CYL3 (Cyclase-like protein 3) in Oryza sativa

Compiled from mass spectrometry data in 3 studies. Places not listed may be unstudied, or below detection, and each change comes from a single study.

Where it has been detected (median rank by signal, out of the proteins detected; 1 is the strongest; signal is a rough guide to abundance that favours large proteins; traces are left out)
seedling; rank 2900 of 4200 (1 study)
shoot; rank 2900 of 4300 (1 study)
shoot (Oryza sativa with Rhizoctonia solani); rank 3000 of 4300 (1 study)
leaf; rank 4000 of 7800 (1 study)